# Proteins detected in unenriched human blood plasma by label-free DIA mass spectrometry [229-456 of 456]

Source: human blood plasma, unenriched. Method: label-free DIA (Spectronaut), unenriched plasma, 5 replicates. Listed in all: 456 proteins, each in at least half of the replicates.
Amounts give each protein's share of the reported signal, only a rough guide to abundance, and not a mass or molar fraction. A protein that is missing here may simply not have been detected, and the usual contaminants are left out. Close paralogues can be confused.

| rank | gene | name | share (ppm) | detected in |
| --- | --- | --- | --- | --- |
| 229 | PTGDS | Prostaglandin-H2 D-isomerase | 73 | 5/5 |
| 230 | PCYOX1 | Prenylcysteine oxidase 1 | 70 | 5/5 |
| 231 | COMP | Cartilage oligomeric matrix protein | 68 | 5/5 |
| 232 | QSOX1 | Sulfhydryl oxidase 1 | 67 | 5/5 |
| 233 | B2M | Beta-2-microglobulin | 65 | 5/5 |
| 234 | APOC4 | Apolipoprotein C-IV | 63 | 5/5 |
| 235 | PI16 | Peptidase inhibitor 16 | 63 | 5/5 |
| 236 | CA1 | Carbonic anhydrase 1 | 63 | 5/5 |
| 237 | DBH | Dopamine beta-hydroxylase | 62 | 5/5 |
| 238 | ANG | Angiogenin | 61 | 5/5 |
| 239 | IGF2 | Insulin-like growth factor 2 | 61 | 5/5 |
| 240 | LYVE1 | Lymphatic vessel endothelial hyaluronic acid receptor 1 | 55 | 5/5 |
| 241 | IGKV1D-16 | Immunoglobulin kappa variable 1D-16 | 55 | 5/5 |
| 242 | MAN1A1 | Mannosyl-oligosaccharide 1,2-alpha-mannosidase IA | 54 | 5/5 |
| 243 | IGLV4-60 | Immunoglobulin lambda variable 4-60 | 51 | 5/5 |
| 244 | THBS4 | Thrombospondin-4 | 49 | 5/5 |
| 245 | CDH5 | Cadherin-5 | 47 | 5/5 |
| 246 | LAMP2 | Lysosome-associated membrane glycoprotein 2 | 47 | 5/5 |
| 247 | TFRC | Transferrin receptor protein 1 | 46 | 5/5 |
| 248 | IGFBP6 | Insulin-like growth factor-binding protein 6 | 45 | 5/5 |
| 249 | MBL2 | Mannose-binding protein C | 45 | 5/5 |
| 250 | IGFBP2 | Insulin-like growth factor-binding protein 2 | 43 | 5/5 |
| 251 | HSPA5 | Endoplasmic reticulum chaperone BiP | 42 | 5/5 |
| 252 | PF4 | Platelet factor 4 | 41 | 5/5 |
| 253 | MASP2 | Mannan-binding lectin serine protease 2 | 41 | 5/5 |
| 254 | IGHV3-64 | Immunoglobulin heavy variable 3-64 | 41 | 5/5 |
| 255 | PIGR | Polymeric immunoglobulin receptor | 40 | 5/5 |
| 256 | IGHV1-18 | Immunoglobulin heavy variable 1-18 | 40 | 5/5 |
| 257 | IGKV2-30 | Immunoglobulin kappa variable 2-30 | 40 | 5/5 |
| 258 | CAMP | Cathelicidin antimicrobial peptide | 39 | 5/5 |
| 259 | CRTAC1 | Cartilage acidic protein 1 | 38 | 5/5 |
| 260 | PON3 | Serum paraoxonase/lactonase 3 | 36 | 5/5 |
| 261 | VWF | von Willebrand factor | 35 | 5/5 |
| 262 | APMAP | Adipocyte plasma membrane-associated protein | 34 | 5/5 |
| 263 | CD55 | Complement decay-accelerating factor | 34 | 5/5 |
| 264 | IGKV2-40/IGKV2D-40 | Immunoglobulin kappa variable 2-40 | 34 | 5/5 |
| 265 | VASN | Vasorin | 34 | 5/5 |
| 266 | IGLV1-36 | Immunoglobulin lambda variable 1-36 | 33 | 5/5 |
| 267 | CFHR4 | Complement factor H-related protein 4 | 31 | 5/5 |
| 268 | LCP1 | Plastin-2 | 31 | 5/5 |
| 269 | FCGR3A | Low affinity immunoglobulin gamma Fc region receptor III-A | 30 | 5/5 |
| 270 | PCOLCE | Procollagen C-endopeptidase enhancer 1 | 30 | 5/5 |
| 271 | GP1BA | Platelet glycoprotein Ib alpha chain | 29 | 5/5 |
| 272 | CRP | C-reactive protein | 29 | 5/5 |
| 273 | MCAM | Cell surface glycoprotein MUC18 | 29 | 5/5 |
| 274 | COLEC11 | Collectin-11 | 28 | 5/5 |
| 275 | IGFBP4 | Insulin-like growth factor-binding protein 4 | 28 | 5/5 |
| 276 | IGHV1-3 | Immunoglobulin heavy variable 1-3 | 28 | 5/5 |
| 277 | IL1RAP | Interleukin-1 receptor accessory protein | 27 | 5/5 |
| 278 | CTBS | Di-N-acetylchitobiase | 27 | 5/5 |
| 279 | RNASE1 | Ribonuclease pancreatic | 25 | 5/5 |
| 280 | IGHV1-45 | Immunoglobulin heavy variable 1-45 | 24 | 5/5 |
| 281 | GGH | Gamma-glutamyl hydrolase | 23 | 5/5 |
| 282 | HEG1 | Protein HEG homolog 1 | 23 | 5/5 |
| 283 | TNXB | Tenascin-X | 23 | 5/5 |
| 284 | COLEC10 | Collectin-10 | 22 | 5/5 |
| 285 | MINPP1 | Multiple inositol polyphosphate phosphatase 1 | 21 | 5/5 |
| 286 | CHL1 | Neural cell adhesion molecule L1-like protein | 21 | 5/5 |
| 287 | SPP2 | Secreted phosphoprotein 24 | 21 | 5/5 |
| 288 | PLXDC2 | Plexin domain-containing protein 2 | 20 | 5/5 |
| 289 | INHBC | Inhibin beta C chain | 20 | 5/5 |
| 290 | IGLV3-12 | Immunoglobulin lambda variable 3-12 | 19 | 5/5 |
| 291 | MENT | Protein MENT | 19 | 5/5 |
| 292 | IGHV1-24 | Immunoglobulin heavy variable 1-24 | 19 | 5/5 |
| 293 | SOD3 | Extracellular superoxide dismutase [Cu-Zn] | 18 | 5/5 |
| 294 | PRDX2 | Peroxiredoxin-2 | 18 | 5/5 |
| 295 | HSPA8 | Heat shock cognate 71 kDa protein | 18 | 5/5 |
| 296 | IGHV1-46 | Immunoglobulin heavy variable 1-46 | 18 | 5/5 |
| 297 | VCAM1 | Vascular cell adhesion protein 1 | 18 | 5/5 |
| 298 | PFN1 | Profilin-1 | 18 | 5/5 |
| 299 | IGFBP5 | Insulin-like growth factor-binding protein 5 | 18 | 5/5 |
| 300 | ADAMTS13 | A disintegrin and metalloproteinase with thrombospondin motifs 13 | 17 | 5/5 |
| 301 | PEPD | Xaa-Pro dipeptidase | 17 | 5/5 |
| 302 | ICAM2 | Intercellular adhesion molecule 2 | 17 | 5/5 |
| 303 | F7 | Coagulation factor VII | 17 | 5/5 |
| 304 | COL6A3 | Collagen alpha-3(VI) chain | 16 | 5/5 |
| 305 | ANPEP | Aminopeptidase N | 16 | 5/5 |
| 306 | HSPG2 | Basement membrane-specific heparan sulfate proteoglycan core protein | 16 | 5/5 |
| 307 | ADAMTSL4 | ADAMTS-like protein 4 | 16 | 5/5 |
| 308 | PEBP4 | Phosphatidylethanolamine-binding protein 4 | 15 | 5/5 |
| 309 | NCAM1 | Neural cell adhesion molecule 1 | 15 | 5/5 |
| 310 | PCSK9 | Proprotein convertase subtilisin/kexin type 9 | 15 | 5/5 |
| 311 | SPARC | SPARC | 15 | 5/5 |
| 312 | H2BC12/H2BC11/H2BC17/… | Histone H2B type 1-K | 15 | 5/5 |
| 313 | MMRN2 | Multimerin-2 | 14 | 5/5 |
| 314 | PLA2G7 | Platelet-activating factor acetylhydrolase | 14 | 5/5 |
| 315 | MAN2A1 | Alpha-mannosidase 2 | 14 | 5/5 |
| 316 | PROCR | Endothelial protein C receptor | 14 | 5/5 |
| 317 | CDH13 | Cadherin-13 | 14 | 5/5 |
| 318 | NRP1 | Neuropilin-1 | 13 | 5/5 |
| 319 | KIT | Mast/stem cell growth factor receptor Kit | 13 | 5/5 |
| 320 | H2AC4/H2AC11/H2AC7/… | Histone H2A type 1-B/E | 13 | 5/5 |
| 321 | PRDX1 | Peroxiredoxin-1 | 13 | 5/5 |
| 322 | OAF | Out at first protein homolog | 13 | 5/5 |
| 323 | LDHB | L-lactate dehydrogenase B chain | 12 | 5/5 |
| 324 | IHH | Indian hedgehog protein | 12 | 5/5 |
| 325 | EEF1A1/EEF1A1P5 | Elongation factor 1-alpha 1 | 12 | 5/5 |
| 326 | DPP4 | Dipeptidyl peptidase 4 | 12 | 5/5 |
| 327 | HNRNPA1L3/HNRNPA1 | Heterogeneous nuclear ribonucleoprotein A1-like 3 | 12 | 5/5 |
| 328 | SRGN | Serglycin | 12 | 5/5 |
| 329 | H4C1 | Histone H4 | 12 | 5/5 |
| 330 | CD93 | Complement component C1q receptor | 11 | 5/5 |
| 331 | SERPINA11 | Serpin A11 | 11 | 5/5 |
| 332 | ICAM1 | Intercellular adhesion molecule 1 | 11 | 5/5 |
| 333 | PRG2 | Bone marrow proteoglycan | 11 | 5/5 |
| 334 | GRN | Progranulin | 11 | 5/5 |
| 335 | ABI3BP | Target of Nesh-SH3 | 11 | 5/5 |
| 336 | CDH1 | Cadherin-1 | 10 | 5/5 |
| 337 | HBD | Hemoglobin subunit delta | 10 | 5/5 |
| 338 | SPARCL1 | SPARC-like protein 1 | 10 | 5/5 |
| 339 | RARRES2 | Retinoic acid receptor responder protein 2 | 10 | 5/5 |
| 340 | MMP2 | 72 kDa type IV collagenase | 10 | 5/5 |
| 341 | PVR | Poliovirus receptor | 10 | 5/5 |
| 342 | IGHV3-48 | Immunoglobulin heavy variable 3-48 | 10 | 5/5 |
| 343 | FBLN5 | Fibulin-5 | 9.8 | 5/5 |
| 344 | YWHAZ | 14-3-3 protein zeta/delta | 9.7 | 5/5 |
| 345 | HYOU1 | Hypoxia up-regulated protein 1 | 9.7 | 5/5 |
| 346 | GAPDH | Glyceraldehyde-3-phosphate dehydrogenase | 9.7 | 5/5 |
| 347 | LDHA | L-lactate dehydrogenase A chain | 9.7 | 5/5 |
| 348 | HSPD1 | 60 kDa heat shock protein, mitochondrial | 9.6 | 5/5 |
| 349 | RAP1B | Ras-related protein Rap-1b | 9.5 | 5/5 |
| 350 | GNPTG | N-acetylglucosamine-1-phosphotransferase subunit gamma | 9.4 | 5/5 |
| 351 | LAMP1 | Lysosome-associated membrane glycoprotein 1 | 9.3 | 5/5 |
| 352 | CSF1R | Macrophage colony-stimulating factor 1 receptor | 9.3 | 5/5 |
| 353 | ALDOA | Fructose-bisphosphate aldolase A | 9.2 | 5/5 |
| 354 | AOC3 | Amine oxidase [copper-containing] 3 | 8.9 | 5/5 |
| 355 | PKM | Pyruvate kinase PKM | 8.8 | 5/5 |
| 356 | SHH | Sonic hedgehog protein | 8.8 | 5/5 |
| 357 | FBN1 | Fibrillin-1 | 8.8 | 5/5 |
| 358 | RNASE4 | Ribonuclease 4 | 8.8 | 5/5 |
| 359 | SAA2 | Serum amyloid A-2 protein | 8.7 | 5/5 |
| 360 | SFTPB | Pulmonary surfactant-associated protein B | 8.7 | 5/5 |
| 361 | ENPP2 | Autotaxin | 8.6 | 5/5 |
| 362 | TAGLN2 | Transgelin-2 | 8.6 | 5/5 |
| 363 | HSP90B1 | Endoplasmin | 8.5 | 5/5 |
| 364 | TLN1 | Talin-1 | 8.5 | 5/5 |
| 365 | CD99 | CD99 antigen | 8.4 | 5/5 |
| 366 | REG1A | Lithostathine-1-alpha | 8.4 | 5/5 |
| 367 | ANTXR2 | Anthrax toxin receptor 2 | 8.2 | 5/5 |
| 368 | TIMP1 | Metalloproteinase inhibitor 1 | 8.1 | 5/5 |
| 369 | CD163 | Scavenger receptor cysteine-rich type 1 protein M130 | 8.1 | 5/5 |
| 370 | BASP1 | Brain acid soluble protein 1 | 8 | 5/5 |
| 371 | ALDOB | Fructose-bisphosphate aldolase B | 7.9 | 5/5 |
| 372 | HSPA9 | Stress-70 protein, mitochondrial | 7.8 | 5/5 |
| 373 | IGHD | Immunoglobulin heavy constant delta | 7.8 | 5/5 |
| 374 | LILRA3 | Leukocyte immunoglobulin-like receptor subfamily A member 3 | 7.8 | 5/5 |
| 375 | IGKV1D-13/IGKV1-13 | Immunoglobulin kappa variable 1D-13 | 7.6 | 5/5 |
| 376 | LCN2 | Neutrophil gelatinase-associated lipocalin | 7.6 | 5/5 |
| 377 | BPIFB1 | BPI fold-containing family B member 1 | 7.4 | 5/5 |
| 378 | GSR | Glutathione reductase, mitochondrial | 7.3 | 5/5 |
| 379 | PTPRJ | Receptor-type tyrosine-protein phosphatase eta | 7.2 | 5/5 |
| 380 | ITGB1 | Integrin beta-1 | 7.2 | 5/5 |
| 381 | COL18A1 | Collagen alpha-1(XVIII) chain | 7.2 | 5/5 |
| 382 | FUCA2 | Plasma alpha-L-fucosidase | 6.9 | 5/5 |
| 383 | CNTN1 | Contactin-1 | 6.8 | 5/5 |
| 384 | CAT | Catalase | 6.8 | 5/5 |
| 385 | BLVRB | Flavin reductase (NADPH) | 6.7 | 5/5 |
| 386 | SLC3A2 | Amino acid transporter heavy chain SLC3A2 | 6.7 | 5/5 |
| 387 | ASGR2 | Asialoglycoprotein receptor 2 | 6.6 | 5/5 |
| 388 | PPIA | Peptidyl-prolyl cis-trans isomerase A | 6.6 | 5/5 |
| 389 | VNN1 | Pantetheinase | 6.6 | 5/5 |
| 390 | CD109 | CD109 antigen | 6.5 | 5/5 |
| 391 | FLNA | Filamin-A | 6.5 | 5/5 |
| 392 | ISLR | Immunoglobulin superfamily containing leucine-rich repeat protein | 6.4 | 5/5 |
| 393 | VCL | Vinculin | 6.3 | 5/5 |
| 394 | POSTN | Periostin | 6.2 | 5/5 |
| 395 | CA2 | Carbonic anhydrase 2 | 6.1 | 5/5 |
| 396 | BST1 | ADP-ribosyl cyclase/cyclic ADP-ribose hydrolase 2 | 6 | 5/5 |
| 397 | IGF1 | Insulin-like growth factor 1 | 6 | 5/5 |
| 398 | ICOSLG | ICOS ligand | 5.9 | 5/5 |
| 399 | ENG | Endoglin | 5.8 | 5/5 |
| 400 | HNRNPA2B1 | Heterogeneous nuclear ribonucleoproteins A2/B1 | 5.8 | 5/5 |
| 401 | LRP1 | Prolow-density lipoprotein receptor-related protein 1 | 5.6 | 5/5 |
| 402 | EEF2 | Elongation factor 2 | 5.5 | 5/5 |
| 403 | CTSS | Cathepsin S | 5.5 | 5/5 |
| 404 | CALR | Calreticulin | 5.4 | 5/5 |
| 405 | MADCAM1 | Mucosal addressin cell adhesion molecule 1 | 5.3 | 5/5 |
| 406 | CCL5 | C-C motif chemokine 5 | 5.1 | 5/5 |
| 407 | CD59 | CD59 glycoprotein | 5 | 5/5 |
| 408 | SEMA4B | Semaphorin-4B | 5 | 5/5 |
| 409 | MMRN1 | Multimerin-1 | 4.9 | 5/5 |
| 410 | AMY2A/AMY1B/AMY1C/… | Pancreatic alpha-amylase | 4.9 | 5/5 |
| 411 | MSN | Moesin | 4.8 | 5/5 |
| 412 | ITGB3 | Integrin beta-3 | 4.7 | 5/5 |
| 413 | CD34 | Hematopoietic progenitor cell antigen CD34 | 4.7 | 5/5 |
| 414 | GLIPR2 | Golgi-associated plant pathogenesis-related protein 1 | 4.6 | 5/5 |
| 415 | OIT3 | Oncoprotein-induced transcript 3 protein | 4.5 | 5/5 |
| 416 | ENO1 | Alpha-enolase | 4.5 | 5/5 |
| 417 | TIMP2 | Metalloproteinase inhibitor 2 | 4.3 | 5/5 |
| 418 | COL6A1 | Collagen alpha-1(VI) chain | 4.2 | 5/5 |
| 419 | TUBB/TUBB4B/TUBB2A/… | Tubulin beta chain | 4 | 5/5 |
| 420 | NID1 | Nidogen-1 | 3.7 | 5/5 |
| 421 | HMGB2 | High mobility group protein B2 | 3.7 | 5/5 |
| 422 | IGFBP7 | Insulin-like growth factor-binding protein 7 | 3.7 | 5/5 |
| 423 | B4GALT1 | Beta-1,4-galactosyltransferase 1 | 3.6 | 5/5 |
| 424 | MMP9 | Matrix metalloproteinase-9 | 3.6 | 5/5 |
| 425 | DSG2 | Desmoglein-2 | 3.6 | 5/5 |
| 426 | PLEK | Pleckstrin | 3.4 | 5/5 |
| 427 | MRC1 | Macrophage mannose receptor 1 | 3.3 | 5/5 |
| 428 | C1QTNF3 | Complement C1q tumor necrosis factor-related protein 3 | 3.2 | 5/5 |
| 429 | HSP90AB1 | Heat shock protein HSP 90-beta | 3.2 | 5/5 |
| 430 | PAM | Peptidyl-glycine alpha-amidating monooxygenase | 3.2 | 5/5 |
| 431 | ANGPTL6 | Angiopoietin-related protein 6 | 3.1 | 5/5 |
| 432 | CCL14 | C-C motif chemokine 14 | 3.1 | 5/5 |
| 433 | NOTCH3 | Neurogenic locus notch homolog protein 3 | 3 | 5/5 |
| 434 | ITGA2B | Integrin alpha-IIb | 3 | 5/5 |
| 435 | LTF | Lactotransferrin | 2.7 | 5/5 |
| 436 | FERMT3 | Fermitin family homolog 3 | 2.7 | 5/5 |
| 437 | FUCA1 | Tissue alpha-L-fucosidase | 2.7 | 5/5 |
| 438 | SOD2 | Superoxide dismutase [Mn], mitochondrial | 2.6 | 5/5 |
| 439 | FTL | Ferritin light chain | 2.6 | 5/5 |
| 440 | TKT | Transketolase | 2.5 | 5/5 |
| 441 | TFPI | Tissue factor pathway inhibitor | 2.4 | 5/5 |
| 442 | HSP90AA1 | Heat shock protein HSP 90-alpha | 2.4 | 5/5 |
| 443 | EIF5A | Eukaryotic translation initiation factor 5A-1 | 2.4 | 4/5 |
| 444 | PDIA3 | Protein disulfide-isomerase A3 | 2.3 | 5/5 |
| 445 | PGK1 | Phosphoglycerate kinase 1 | 2.2 | 5/5 |
| 446 | HMGB1 | High mobility group protein B1 | 2 | 5/5 |
| 447 | TPM2/TPM4 | Tropomyosin beta chain | 1.9 | 5/5 |
| 448 | RPS7 | Small ribosomal subunit protein eS7 | 1.5 | 5/5 |
| 449 | OGN | Mimecan | 1.5 | 5/5 |
| 450 | TGOLN2 | Trans-Golgi network integral membrane protein 2 | 1.4 | 5/5 |
| 451 | IGF2R | Cation-independent mannose-6-phosphate receptor | 1.3 | 5/5 |
| 452 | GANAB | Neutral alpha-glucosidase AB | 1.2 | 5/5 |
| 453 | RPS2 | Small ribosomal subunit protein uS5 | 1.2 | 4/5 |
| 454 | H2AZ1/H2AZ2 | Histone H2A.Z | 0.92 | 5/5 |
| 455 | PCDH12 | Protocadherin-12 | 0.7 | 5/5 |
| 456 | EGFR | Epidermal growth factor receptor | 0.54 | 3/5 |